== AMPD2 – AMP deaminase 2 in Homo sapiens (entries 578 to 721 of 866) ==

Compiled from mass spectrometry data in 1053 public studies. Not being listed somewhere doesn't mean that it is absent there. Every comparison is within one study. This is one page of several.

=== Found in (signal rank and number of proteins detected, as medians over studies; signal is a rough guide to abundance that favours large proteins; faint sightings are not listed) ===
• acute myeloid leukemia cells — no. 2600 of 4300 (1 study)
• PEER cells — no. 2300 of 3400 (1 study)
• H441 cells — no. 3500 of 7700 (2 studies, 3200 to 3800)
• mammary xenograft tumor (Homo sapiens with Mus musculus) — no. 3600 of 8100 (1 study)
• hepatic progenitor cells — no. 2300 of 3400 (1 study)
• pluripotent stem cells — no. 3000 of 5600 (1 study)
• MKL-1 cells (Homo sapiens with Merkel cell polyomavirus) — no. 2500 of 3900 (1 study)
• LS174T cells — no. 2800 of 4700 (2 studies, 2400 to 3200)
• HPAC cells — no. 3100 of 6100 (1 study)
• imBMEP-A cells — no. 2400 of 3500 (1 study)
• A549-ACE2 cells (Homo sapiens with Severe acute respiratory syndrome-related coronavirus) — no. 2800 of 4800 (1 study)
• bronchial epithelial cells — no. 3000 of 5500 (1 study)
• femoral artery — no. 2400 of 3600 (1 study)
• OKF6/TERT1 cells — no. 2600 of 4100 (1 study)
• 22Rv1 cells — no. 3100 of 6000 (5 studies, 2100 to 3800)
• KM12 cells — no. 2600 of 4300 (1 study)
• low-grade serous ovarian carcinoma cell lines — no. 3000 of 5500 (1 study)
• skin organoid epidermis — no. 3400 of 7100 (1 study)
• bone marrow mesenchymal progenitor cells — no. 2400 of 3500 (1 study)
• rectal cancer — no. 2600 of 4000 (1 study)
• endothelial cells — no. 2700 of 4300 (1 study)
• OVCAR-8 cells — no. 3200 of 6000 (1 study)
• Calu-3 cells (Homo sapiens with Severe acute respiratory syndrome coronavirus 2) — no. 3600 of 7400 (3 studies, 1900 to 4200)
• hepatocyte spheroids — no. 2500 of 3700 (1 study)
• lung microvascular endothelial cells — no. 2800 of 4600 (1 study)
• cardiac organoids — no. 3000 of 5200 (2 studies, 2300 to 3700)
• OV231 cells — no. 3500 of 7200 (1 study)
• induced hepatocytes — no. 3200 of 5900 (1 study)
• blastocyst — no. 3200 of 5800 (1 study)
• trophectoderm-like cells — no. 3900 of 8600 (1 study)
• urothelial tumor cells — no. 2600 of 3700 (1 study)
• cultured adipocytes — no. 3300 of 6000 (1 study)
• TT cells — no. 3800 of 8100 (1 study)
• SKOV3-IP1 cells — no. 3400 of 6300 (1 study)
• KYSE-270 cells — no. 3900 of 8300 (1 study)
• HEK293T cells (Homo sapiens with Severe acute respiratory syndrome coronavirus 2) — no. 3200 of 5200 (1 study)
• WaGa cells (Homo sapiens with Merkel cell polyomavirus) — no. 2700 of 4000 (1 study)
• urinary bladder — no. 3000 of 4600 (1 study)
• K029A cells — no. 3600 of 6600 (1 study)
• myotubes — no. 3100 of 4800 (1 study)
• prostate cancer cells — no. 4100 of 8400 (2 studies, 3500 to 4700)
• EBC-1 cells — no. 3800 of 7100 (1 study)
• iPSC-derived cardiomyocytes — no. 3600 of 6500 (3 studies, 1200 to 3900)
• EGI-1 cells — no. 3400 of 5800 (1 study)
• Caco-2 cells (Homo sapiens with Severe acute respiratory syndrome coronavirus 2) — no. 3300 of 5200 (3 studies, 1500 to 4400)
• bronchial epithelial cells (Homo sapiens with Severe acute respiratory syndrome coronavirus 2) — no. 3300 of 5400 (1 study)
• sperm — no. 3800 of 6800 (2 studies, 3500 to 4100)
• bronchial epithelial cells (Homo sapiens with Severe acute respiratory syndrome-related coronavirus) — no. 3400 of 5400 (1 study)
• H9 embryonic stem cells — no. 3200 of 4600 (1 study)
• bronchoalveolar lavage fluid — no. 3200 of 4600 (1 study)
• NT2-D1 cells — no. 3300 of 4800 (1 study)
• Calu-3 cells — no. 4100 of 7400 (2 studies, 3600 to 4700)
• COR-L24 cells — no. 4600 of 8500 (1 study)
• N/TERT-1 keratinocytes — no. 4300 of 6900 (1 study)
• iPSC-derived cardiac cells — no. 4300 of 6800 (1 study)
• NCI-H660 cells — no. 5300 of 9500 (1 study)

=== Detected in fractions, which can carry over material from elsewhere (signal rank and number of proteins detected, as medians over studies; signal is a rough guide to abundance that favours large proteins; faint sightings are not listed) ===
• brain microvascular endothelial cells, extracellular vesicles — no. 150 of 2900 (1 study)
• iPSC-derived motor neurons, synaptosomes — no. 160 of 3300 (1 study)
• angular gyrus, sarkosyl-insoluble fraction — no. 330 of 7500 (1 study)
• fibroblasts, cytosol — no. 480 of 6100 (1 study)
• fibroblasts, cytosol (Homo sapiens with Murine respirovirus) — no. 510 of 5900 (1 study)
• retina, lysis buffer extract — no. 450 of 4400 (1 study)
• caudate nucleus, extracellular vesicles — no. 210 of 840 (1 study)
• retina, RIPA buffer extract — no. 500 of 4600 (1 study)
• blood plasma, extracellular vesicles — no. 370 of 2000 (2 studies, 320 to 420)
• Huh7 cells, cytoplasm — no. 720 of 5700 (1 study)
• Brodmann area 39 cortex, sarkosyl-insoluble fraction — no. 330 of 1200 (1 study)
• LNCaP cells, extracellular vesicles — no. 680 of 3800 (1 study)
• Huh7 cells, culture medium — no. 420 of 1400 (1 study)
• breast fibroblasts, extracellular vesicles — no. 500 of 1900 (1 study)
• platelets, secretome — no. 520 of 1900 (1 study)
• IMR-90 cells, soluble fraction — no. 1100 of 7100 (1 study)
• MDS-L cells, nucleus — no. 640 of 2400 (1 study)
• cerebral cortex, synaptoneurosomes — no. 960 of 5400 (1 study)
• glioblastoma cells, culture medium — no. 640 of 2300 (1 study)
• HBEC34-KT cells, culture medium — no. 950 of 5000 (1 study)
• neuroblastoma xenograft, plasma membrane — no. 900 of 4400 (1 study)
• K562 cells, NP-40-soluble fraction — no. 1000 of 5400 (1 study)
• foreskin fibroblasts, cytoplasm — no. 1100 of 5900 (1 study)
• engineered vascular tissue, ECM-enriched extract (guanidine) — no. 1300 of 7800 (1 study)
• engineered vascular tissue, soluble extract — no. 1300 of 8100 (1 study)
• white matter, extracellular vesicles — no. 890 of 3500 (1 study)
• cerebral cortex, microvessels — no. 1200 of 6100 (1 study)
• fetal cortex cerebroids, soluble ECM fraction — no. 820 of 2800 (1 study)
• PC-3 cells, extracellular vesicles — no. 950 of 3600 (1 study)
• HEK293 cells, soluble fraction — no. 1100 of 4300 (1 study)
• iPSC-derived astrocytes, culture medium — no. 940 of 3100 (1 study)
• metastatic melanoma tissue, extracellular vesicles — no. 1300 of 6000 (1 study)
• hippocampus, lysis buffer extract — no. 1100 of 4300 (1 study)
• Jurkat cells, extracellular vesicles — no. 1100 of 3600 (1 study)

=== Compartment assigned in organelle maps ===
• cytosol — U2OS cells, HEK293 cells, THP-1 cells, iPSC-CMs, A549 cells

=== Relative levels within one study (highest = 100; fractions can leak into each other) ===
• kidney cancer cell lines 100, biliary tract cancer cell lines 91, soft tissue cancer cell lines 80, thyroid cancer cells 74, down to upper aerodigestive tract cancer cell lines 27
• BT-20 cells 100, MDA-MB-157 cells 64, HCC38 cells 64, CAL-51 cells 44, down to MCF7 cells 33
• foreskin fibroblasts 100, embryoid bodies 61, induced pluripotent stem cells 54
• RKO cells 100, induced pluripotent stem cells 60, HT-29 cells 44
• foreskin fibroblasts 100, embryonic stem cells 65, embryoid bodies 50
• A-498 cells 100, ECRF24 cells 32, ACHN cells 28, Caki-1 cells 27, down to Caki-2 cells 22
• HEL92.1.7 cells 100, SKM-1 cells 58, KG-1 cells 58, SET-2 cells 56, down to MM6 cells 13
• G-361 cells 100, A375 cells 73, RPMI-7951 cells 59, SK-MEL-3 cells 50, down to SK-MEL-1 cells 33
• ALL-PO cells 100, MOLT-13 cells 76, P12-ICHIKAWA cells 73, RPMI-8402 cells 71, down to COG-LL-394h cells 32
• TT cells 100, KYSE-270 cells 87, COR-L24 cells 65, SU.86.86 cells 3
• iPSC-derived endothelial cells 100, HUVEC 28, induced pluripotent stem cells 24
• SK-N-AS cells 100, Jurkat cells 70, HEK293T cells 44, CAL-33 cells 39
• U2OS cells 100, RPE1 cells 51, HCT116 cells 34, HEK293T cells 30
• SNU-387 cells 100, Huh7 cells 85, HLF cells 81, HLE cells 75, down to HuH-6 cells 25
• MIA PaCa-2 cells 100, AsPC-1 cells 81, SW1990 cells 81, PANC-1 cells 34, down to Panc 10.05 cells 11
• SNU-387 cells 100, Huh7 cells 86, HLF cells 81, HLE cells 76, down to Huh-6 cells 25
• NCI-H23 cells culture medium 100, NCI-H1437 cells culture medium 53, NCI-H1975 cells culture medium 35
• GIN28 cells membranes 100, GIN31 cells membranes 94, GIN8 cells membranes 81, astrocytes membranes 28
• KURAMOCHI cells 100, OVSAHO cells 86, ES-2 cells 59, A2780 cells 47, down to SK-OV-3 cells 23
• fractions of neural stem cells: cytosol 100, whole 78, nucleus 27
• MOLM-16 cells 100, K562 cells 26, NOMO-1 cells 18

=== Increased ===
• human 1BR3-hTERT immortalized fibroblasts; 6 Gy irradiation (48 h) vs untreated, in PBRM1 knockout cells: 1.5x (n=2)
• high-abundance-protein-depleted serum from adult humans; COVID-19 patients vs healthy controls: 1.3x (n=7)
• human BT-549 breast cancer cells vs human MCF-10A breast epithelial cells; BT-549 triple-negative breast cancer cells vs non-tumorigenic MCF-10A cells: 5.4x (n=9)
• human Calu-3 cells; SARS-CoV-2 infection (24 h) vs mock: 1.5x (n=3)
• human cerebral organoids derived from stem cells; day 25 vs day 0 of differentiation: 1.5x (n=4)
• human cerebral organoids derived from stem cells; day 43 vs day 0 of differentiation: 1.6x (n=4)
• human cerebral organoids derived from stem cells; day 70 vs day 0 of differentiation: 1.8x (n=4)
• human cerebral organoids derived from stem cells; day 120 vs day 0 of differentiation: 1.9x (n=4)
• 10-week cortical organoids differentiated from human induced pluripotent stem cells vs human induced pluripotent stem cells (UCLiOO017-A-1 line); cortical organoids (IDMA medium) vs undifferentiated iPSCs: 2.4x (n=3)
• 10-week cortical organoids differentiated from human induced pluripotent stem cells vs human induced pluripotent stem cells (UCLiOO017-A-1 line); cortical organoids (BrainPhys medium) vs undifferentiated iPSCs: 2.2x (n=3)
• laser-microdissected epithelial cells from human fallopian tube lesions and high-grade serous carcinoma; STIL vs FOXJ1-negative epithelium: 2.2x (n=8)
• patient-derived GNS166 glioma stem cells cultured as adherent neural stem cell cultures; 5 µM FRB44 vs untreated: 1.5x (n=4)
• patient-derived GNS166 glioma stem cells cultured as adherent neural stem cell cultures; 5 µM FRB56 vs untreated: 1.6x (n=4)
• human HCC827 lung adenocarcinoma cells; gefitinib-resistant HCC827/GR vs parental HCC827: 2.8x (n=3)
• human hTERT RPE-1 retinal pigment epithelial cells; ionizing radiation-induced senescence vs proliferating cells: 2.4x (n=4)
• human hiPSC-derived Ngn2-induced neurons vs human hiPSCs; Ngn2-induced neurons (18 days) vs hiPSCs: 1.8x (n=2)
• human iPSC-derived NGN2-induced glial-free excitatory neurons (igNeurons) differentiated from iPSCs; day 40 neurons vs undifferentiated iPSCs: 3.1x (n=3)
• human iPSC-derived cells carrying doxycycline-inducible NGN2, cultured feeder-free; day 14 of neuronal induction vs undifferentiated iPSCs: 2x (n=3)
• human iPSC-derived cardiomyocytes; day 60 vs day 5 of maturation, wild type: 2.4x (n=3)
• human iPSC-derived cardiomyocytes; day 60 vs day 5 of maturation, cTnC D65A mutant: 2.6x (n=3)
• human iPSC-derived endothelial cells vs human induced pluripotent stem cells; iPSC-derived endothelial cells (day 21) vs undifferentiated iPSCs: 3.4x (n=3)
• human induced pluripotent stem cells differentiated into keratinocytes in culture; day 17 of differentiation vs day 0: 1.8x (n=5)
• human KOLF2.1J iPSCs differentiated into neurons in culture; day 14 of neuronal differentiation vs undifferentiated iPSCs: 1.8x (n=5)
• human KOLF2.1J iPSCs differentiated into neurons in culture; day 21 of neuronal differentiation vs undifferentiated iPSCs: 2.9x (n=5)
• human KOLF2.1J iPSCs differentiated into neurons in culture; day 28 of neuronal differentiation vs undifferentiated iPSCs: 3.5x (n=5)
• human K029A melanoma cells; chronic BRAF-inhibitor resistant vs parental, both DMSO-treated: 1.7x (n=3)
• human K562 cells with SNORD127 gene inactivated; PMA vs untreated, in SNORD127-inactivated cells: 1.7x (n=3)
• human K562 cells with SNORD98 gene inactivated; PMA vs untreated, in SNORD98-inactivated cells: 1.5x (n=4)
• lysosomes isolated by Lyso-IP from human K562 CRISPRi cells (total lysosomal extract); ATP6V1E1 knockdown vs non-targeting control: 2.1x (n=3)
• immortalized human KM155C25 skeletal muscle satellite cells; differentiation day 2 (48 h) vs proliferating myoblasts (day -1): 1.3x (n=3)
• immortalized human KM155C25 skeletal muscle satellite cells; differentiation day 3 (72 h) vs proliferating myoblasts (day -1): 1.4x (n=3)
• immortalized human KM155C25 skeletal muscle satellite cells; differentiation day 4 (96 h) vs proliferating myoblasts (day -1): 1.5x (n=3)